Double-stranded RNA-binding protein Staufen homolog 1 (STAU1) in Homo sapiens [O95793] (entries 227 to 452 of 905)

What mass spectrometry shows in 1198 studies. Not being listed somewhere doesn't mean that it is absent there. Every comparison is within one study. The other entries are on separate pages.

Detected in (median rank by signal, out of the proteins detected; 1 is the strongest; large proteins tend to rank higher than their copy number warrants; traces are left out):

• NCI-H292 cells [no. 1200 of 6000 (1 study)]
• AsPC-1 cells [no. 980 of 4000 (3 studies, 720 to 1000)]
• Huh1 cells [no. 1200 of 5900 (2 studies, 760 to 1600)]
• Caki-2 cells [no. 900 of 3300 (1 study)]
• MDA-MB-435 cells [no. 710 of 2000 (1 study)]
• EBC-1 cells [no. 1100 of 5000 (2 studies, 490 to 1700)]
• THP-1 macrophages (Homo sapiens with Vaccinia virus) [no. 1300 of 7200 (1 study)]
• Ishikawa cells [no. 1200 of 5400 (2 studies, 800 to 1500)]
• Panc-1 cells [no. 1200 of 5900 (7 studies, 910 to 1700)]
• HAP1 cells [no. 1300 of 7000 (12 studies, middle half 1100 to 1700)]
• liver endothelial cells [no. 1500 of 8400 (1 study)]
• HaCaT cells [no. 910 of 3200 (8 studies, middle half 720 to 1200)]
• trophoblast stem cells [no. 1200 of 5200 (2 studies, 1000 to 1300)]
• NCH82 cells [no. 820 of 2600 (1 study)]
• iPSC-derived cardiomyocyte differentiation culture [no. 1100 of 4400 (1 study)]
• DKFZ-BT40 cells [no. 1200 of 5600 (1 study)]
• UT-7 cells [no. 1200 of 5900 (1 study)]
• U937 cells [no. 1200 of 5400 (6 studies, 1100 to 2200)]
• JSQ-3 cells [no. 930 of 3300 (1 study)]
• SK-N-BE(2) cells (Homo sapiens with Human alphaherpesvirus 3) [no. 1200 of 5600 (1 study)]
• U251 cells [no. 1200 of 5400 (3 studies, 1000 to 1200)]
• UMRC-2 cells [no. 800 of 2400 (1 study)]
• HT-1080 cells [no. 1200 of 5000 (5 studies, 920 to 2000)]
• SUM159PT cells [no. 1200 of 5600 (5 studies, 810 to 1500)]
• SiHa cells [no. 620 of 1400 (1 study)]
• RD cells [no. 1400 of 7700 (2 studies, 930 to 2000)]
• A549 cells (Homo sapiens with Influenza A virus) [no. 1400 of 7100 (4 studies, 1100 to 1600)]
• bone marrow mesenchymal stem cells [no. 1200 of 5500 (2 studies, 1100 to 1400)]
• AC16 cells [no. 1300 of 6500 (2 studies, 960 to 1700)]
• OVSAHO cells [no. 1200 of 5000 (1 study)]
• ARPE-19 cells [no. 1400 of 6600 (2 studies, 980 to 1700)]
• RCC4 cells [no. 1300 of 6300 (1 study)]
• A431 cells [no. 1300 of 6200 (4 studies, 960 to 1700)]
• osteoblasts [no. 1400 of 7100 (1 study)]
• SUIT-2 cells [no. 800 of 2300 (2 studies, 680 to 940)]
• dermal fibroblasts [no. 1300 of 5700 (9 studies, middle half 860 to 2200)]
• lentoid bodies [no. 1600 of 8700 (1 study)]
• cultured cancer cells [no. 1600 of 8300 (1 study)]
• HEK293T cells (Homo sapiens with Human immunodeficiency virus 1) [no. 480 of 800 (1 study)]
• LX-2 cells [no. 1500 of 7300 (2 studies, 1400 to 1600)]
• tear fluid [no. 830 of 2400 (5 studies, 620 to 1500)]
• HUVEC [no. 1300 of 6000 (7 studies, 870 to 1400)]
• prostate cancer cells [no. 1100 of 4500 (4 studies, 350 to 1500)]
• organotypic epidermis [no. 1400 of 6700 (1 study)]
• lymphoblastoid cells [no. 1000 of 3600 (2 studies, 880 to 1200)]
• pluripotent stem cells [no. 1300 of 5600 (1 study)]
• ACHN cells [no. 1000 of 3400 (1 study)]
• cardiac endothelial cells [no. 1600 of 8400 (1 study)]
• aortic endothelial cells [no. 1400 of 6100 (2 studies, 1300 to 1400)]
• SK-N-BE(2) cells [no. 1400 of 6600 (2 studies, 1200 to 1600)]
• SH-SY5Y cells [no. 1500 of 7100 (15 studies, middle half 990 to 1700)]
• bone marrow-derived mesenchymal stromal cells [no. 440 of 650 (1 study)]
• OE33 cells [no. 1200 of 4600 (2 studies, 1100 to 1200)]
• OMM2.5 cells [no. 1000 of 3400 (1 study)]
• bronchial epithelial cells (Homo sapiens with Severe acute respiratory syndrome coronavirus 2) [no. 1300 of 5400 (1 study)]
• H460 cells [no. 1200 of 4800 (2 studies, 1100 to 1300)]
• RPTEC/TERT1 cells [no. 1000 of 3300 (2 studies, 950 to 1100)]
• MKN45 cells [no. 870 of 2400 (1 study)]
• HGEK-16 gingival keratinocytes [no. 990 of 3100 (1 study)]
• ES-2 cells [no. 1200 of 4800 (1 study)]
• dermal lymphatic endothelial cells [no. 1200 of 4600 (1 study)]
• medulloblastoma tumor [no. 1600 of 8300 (1 study)]
• RT-112 cells [no. 900 of 2600 (2 studies, 500 to 1300)]
• K562 cells [no. 1400 of 5900 (23 studies, middle half 1200 to 1700)]
• brain microvascular endothelial cells [no. 1200 of 4900 (5 studies, 900 to 1700)]
• iPSC-derived midbrain progenitor cells [no. 1500 of 6700 (1 study)]
• kidney tubulointerstitium [no. 1500 of 6800 (1 study)]
• A673 cells [no. 1400 of 5900 (2 studies, 540 to 2200)]
• HPNE cells [no. 1300 of 4900 (1 study)]
• iPS cells [no. 1100 of 3800 (4 studies, 960 to 1400)]
• mammary epithelial and breast cancer cell lines [no. 1200 of 4300 (1 study)]
• liver spheroids [no. 1400 of 5900 (1 study)]
• bronchial epithelial cells (Homo sapiens with Severe acute respiratory syndrome-related coronavirus) [no. 1300 of 5400 (1 study)]
• MOLT-4 cells [no. 1400 of 5600 (2 studies, 960 to 1800)]
• meibomian gland carcinoma cells [no. 1100 of 3800 (1 study)]
• H226 cells [no. 1000 of 3100 (1 study)]
• NCI-H1650 cells [no. 1100 of 3300 (1 study)]
• H9 embryonic stem cells [no. 1200 of 4600 (1 study)]
• 22Rv1 cells [no. 1300 of 5100 (6 studies, 520 to 2400)]
• LS174T cells [no. 1300 of 4700 (2 studies, 1100 to 1400)]
• 2102Ep cells [no. 1000 of 3200 (1 study)]
• KG-1 cells [no. 1400 of 6000 (1 study)]
• colorectal cancer organoids [no. 1500 of 6200 (3 studies, 1000 to 1500)]
• pancreatic tumor [no. 1700 of 8200 (2 studies, 900 to 2500)]
• proximal tubular epithelial cells [no. 1500 of 6400 (1 study)]
• MCF10A cells [no. 1400 of 5600 (9 studies, middle half 900 to 1700)]
• PC-3 and PC-3M cells [no. 950 of 2600 (1 study)]
• hCMEC/D3 cells [no. 1400 of 5500 (2 studies, 1200 to 1600)]
• glioblastoma cells [no. 1500 of 6400 (5 studies, 1300 to 2600)]
• internal thoracic artery endothelial cells [no. 1000 of 3000 (1 study)]
• podocytes [no. 970 of 2700 (2 studies, 760 to 1200)]
• KG-1a cells [no. 1400 of 6000 (1 study)]
• glioblastoma stem cells [no. 1000 of 2900 (2 studies, 860 to 1200)]
• skin fibroblasts [no. 1200 of 4100 (9 studies, middle half 1100 to 1700)]
• blood outgrowth endothelial cells [no. 1700 of 8300 (1 study)]
• iPSC-derived neuronal cells [no. 1600 of 7600 (1 study)]
• Ewing sarcoma xenograft tumors (Homo sapiens with Mus musculus) [no. 1400 of 5600 (1 study)]
• LN-18 cells [no. 910 of 2300 (1 study)]
• dentate gyrus [no. 1300 of 4900 (1 study)]
• Burkitt lymphoma tumor [no. 1300 of 4900 (1 study)]
• iPSC-derived dopaminergic neurons [no. 1800 of 8800 (1 study)]
• HGEK-16 gingival keratinocytes (Homo sapiens with Aggregatibacter aphrophilus with Aggregatibacter actinomycetemcomitans) [no. 1100 of 3300 (1 study)]
• BJ fibroblasts [no. 960 of 2500 (1 study)]
• pancreatic ductal adenocarcinoma cells [no. 730 of 1400 (1 study)]
• PL45 cells [no. 960 of 2500 (1 study)]
• 143B cells [no. 1300 of 4500 (1 study)]
• differentiated neurons [no. 1100 of 3200 (1 study)]
• HD-MB03 cells [no. 1300 of 4300 (2 studies, 680 to 1900)]
• HEK293T cells (Homo sapiens with Human immunodeficiency virus 2) [no. 550 of 810 (1 study)]
• SET-2 cells [no. 1500 of 5900 (1 study)]
• HFE cells [no. 800 of 1700 (1 study)]
• Caki-1 cells [no. 1000 of 2800 (2 studies, 910 to 1100)]
• granulosa cells [no. 1200 of 4000 (4 studies, 900 to 1600)]
• mesenchymal stem cells [no. 1400 of 4800 (4 studies, 770 to 1600)]
• NB1 cells [no. 1800 of 8300 (2 studies, 1700 to 1900)]
• pericytes [no. 1600 of 6500 (1 study)]
• tumor [no. 1600 of 6200 (1 study)]
• esophageal epithelium [no. 980 of 2500 (1 study)]
• pancreatic stellate cells [no. 1300 of 4200 (1 study)]
• prefrontal cortex [no. 1800 of 8500 (1 study)]
• trophectoderm stem cells [no. 1100 of 3000 (1 study)]
• CCRF-CEM cells [no. 1200 of 3600 (1 study)]
• SK-N-SH cells (Homo sapiens with West Nile virus) [no. 1100 of 3200 (1 study)]
• P12-ICHIKAWA cells [no. 1100 of 3300 (1 study)]
• NCI-H2030 cells [no. 1500 of 5600 (2 studies, 1400 to 1600)]
• bone marrow mesenchymal stromal cells [no. 1400 of 4800 (2 studies, 1300 to 1400)]
• neural progenitor cells [no. 1600 of 6500 (4 studies, 1200 to 1700)]
• triple-negative breast cancer cells [no. 950 of 2300 (1 study)]
• iPSC-derived retinal pigment epithelium [no. 1700 of 7600 (1 study)]
• HGEK-16 gingival keratinocytes (Homo sapiens with Aggregatibacter aphrophilus) [no. 1200 of 3300 (1 study)]
• HCT-15 cells [no. 1500 of 5900 (2 studies, 1100 to 2000)]
• iPSC-derived neurons [no. 1600 of 6800 (6 studies, 1000 to 2500)]
• lung adenocarcinoma cells [no. 1700 of 7100 (2 studies, 1500 to 1900)]
• NCI-H660 cells [no. 2000 of 9500 (1 study)]
• KGN cells [no. 1300 of 4100 (3 studies, 1100 to 1400)]
• Merkel cell carcinoma xenograft tumor (Homo sapiens with Mus musculus) [no. 2100 of 11000 (1 study)]
• pancreas [no. 1600 of 6200 (3 studies, 1600 to 1900)]
• OKF6/TERT1 cells [no. 1300 of 4100 (1 study)]
• PeTa cells [no. 1200 of 3700 (1 study)]
• DLD-1 cells [no. 1300 of 3800 (9 studies, middle half 760 to 1400)]
• WaGa cells (Homo sapiens with Merkel cell polyomavirus) [no. 1300 of 4200 (1 study)]
• endothelial colony forming cells [no. 1900 of 8300 (1 study)]
• BEAS-2B cells [no. 1500 of 5200 (2 studies, 1200 to 1800)]
• LNCaP cells [no. 1400 of 5000 (8 studies, middle half 1100 to 1900)]
• KM12SM cells [no. 1700 of 6700 (1 study)]
• valve interstitial cells [no. 1800 of 7600 (1 study)]
• retinal pigment epithelium [no. 1700 of 7100 (1 study)]
• KM12C cells [no. 1700 of 6800 (1 study)]
• Jurkat cells [no. 1600 of 6200 (17 studies, middle half 1500 to 2000)]
• metastatic pancreatic ductal adenocarcinoma tumor [no. 1700 of 7000 (1 study)]
• SK-N-SH cells (Homo sapiens with Japanese encephalitis virus) [no. 1200 of 3200 (1 study)]
• pancreatic neuroendocrine neoplasm [no. 1700 of 7000 (1 study)]
• cultured adipocytes [no. 1600 of 6000 (1 study)]
• iPSC-derived cardiac cells [no. 1700 of 6800 (1 study)]
• PL-21 cells [no. 1600 of 5700 (1 study)]
• ACH-3P cells [no. 1100 of 2600 (1 study)]
• HGEK-16 gingival keratinocytes (Homo sapiens with Aggregatibacter actinomycetemcomitans) [no. 1200 of 3300 (1 study)]
• A549-ACE2 cells [no. 1600 of 5700 (3 studies, 920 to 1700)]
• Ewing sarcoma cells [no. 1800 of 7300 (1 study)]
• ChiPS4 cells [no. 1300 of 3900 (1 study)]
• neurons [no. 1600 of 5800 (1 study)]
• astrocytes [no. 1300 of 4000 (3 studies, 1200 to 1700)]
• iPSC-derived endothelial cells [no. 1700 of 6700 (1 study)]
• stem cell-derived islets [no. 1400 of 4700 (1 study)]
• A549-ACE2 cells (Homo sapiens with Severe acute respiratory syndrome coronavirus 2) [no. 1600 of 5700 (3 studies, 940 to 1700)]
• HFF-1 cells [no. 1400 of 4700 (4 studies, 1100 to 2200)]
• skin organoid epidermis [no. 1800 of 7100 (1 study)]
• cholangiocytes [no. 1800 of 7500 (1 study)]
• coronary artery endothelial cells [no. 1300 of 3900 (4 studies, 910 to 1600)]
• dental pulp stem cells [no. 1400 of 4400 (1 study)]
• SK-N-SH cells [no. 1200 of 3300 (1 study)]
• CuFi-5 cells [no. 1300 of 3700 (1 study)]
• HFFF2 cells [no. 1700 of 6700 (1 study)]
• H1975 cells [no. 1200 of 3000 (1 study)]
• HCA2 fibroblasts [no. 950 of 2000 (1 study)]
• medulloblastoma [no. 1900 of 7700 (2 studies, 1600 to 2200)]
• SD-1 cells [no. 1600 of 5700 (1 study)]
• Mono-Mac-6 cells [no. 1700 of 6000 (1 study)]
• myoblasts (Homo sapiens with Zika virus) [no. 1200 of 3300 (1 study)]
• OCI cells [no. 1200 of 2900 (1 study)]
• OV231 cells [no. 1800 of 7200 (1 study)]
• H292 cells [no. 880 of 1700 (1 study)]
• OE19 cells [no. 1200 of 3200 (1 study)]
• carotid atherosclerotic plaque [no. 1400 of 4400 (1 study)]
• MKN cells [no. 1000 of 2200 (1 study)]
• MM6 cells [no. 1700 of 5900 (1 study)]
• MO3.13 cells [no. 980 of 2000 (3 studies, 490 to 1000)]
• SK-MEL-239 cells [no. 1500 of 4700 (1 study)]
• telencephalic organoids [no. 1700 of 5900 (1 study)]
• NB4 cells [no. 1600 of 4900 (2 studies, 1400 to 1700)]
• CFPAC-1 cells [no. 1000 of 2200 (2 studies, 940 to 1100)]
• CD4+ T cells [no. 2000 of 7700 (2 studies, 1600 to 2300)]
• MDA-MB-415 cells [no. 1400 of 4000 (1 study)]
• A549-ACE2 cells (Homo sapiens with Severe acute respiratory syndrome-related coronavirus) [no. 1700 of 5700 (1 study)]
• RPE1 cells [no. 1200 of 3000 (5 studies, 840 to 1600)]
• umbilical vein endothelial cells [no. 1400 of 4100 (6 studies, 1000 to 2100)]
• iPSC-derived cortical neurons [no. 1700 of 5500 (2 studies)]
• HCC1937 cells [no. 1400 of 4100 (1 study)]
• myoblasts [no. 1300 of 3400 (1 study)]
• MCF7-TR cells [no. 1300 of 3100 (1 study)]
• neural stem cells [no. 2100 of 8400 (2 studies, 1800 to 2400)]
• Capan-2 cells [no. 1100 of 2400 (3 studies, 930 to 1300)]
• gastric tumor tissue [no. 880 of 1500 (1 study)]
• BE(2)-C cells [no. 1700 of 5400 (2 studies, 1400 to 2000)]
• breast tumor [no. 1500 of 4100 (7 studies, 950 to 2400)]
• neuroblastoma cells [no. 1200 of 2700 (2 studies, 980 to 1400)]
• PEO1 cells [no. 1800 of 6300 (1 study)]
• colorectal adenoma [no. 1700 of 5200 (2 studies, 1600 to 1700)]
• HK-2 cells [no. 1600 of 4600 (2 studies, 1400 to 1700)]
• SW48 cells [no. 1300 of 3400 (1 study)]
• lung [no. 1800 of 5800 (3 studies, 210 to 2800)]
• oral squamous cell carcinoma [no. 1600 of 4600 (1 study)]
• pluripotent stem cell-derived neurons [no. 1500 of 4100 (1 study)]
• LUHMES cells [no. 1600 of 4700 (2 studies, 1200 to 2000)]
• pleura [no. 1700 of 5500 (1 study)]
• hepatic stellate cells [no. 1900 of 6400 (1 study)]
• adipose-derived stem cells [no. 1300 of 3100 (1 study)]
• teratoma [no. 1400 of 3400 (1 study)]
• WM-266-4 cells [no. 1200 of 2500 (1 study)]
• cortical plate [no. 1200 of 2600 (1 study)]
• spleen [no. 1300 of 3200 (1 study)]
• bile duct [no. 1600 of 4600 (1 study)]
• double-positive cells [no. 1800 of 5800 (1 study)]
• neuroepithelial stem cells [no. 1400 of 3200 (1 study)]
• bronchial epithelial cells [no. 1500 of 3700 (3 studies, 970 to 1700)]
• DAOY cells [no. 1800 of 5900 (2 studies, 1600 to 2100)]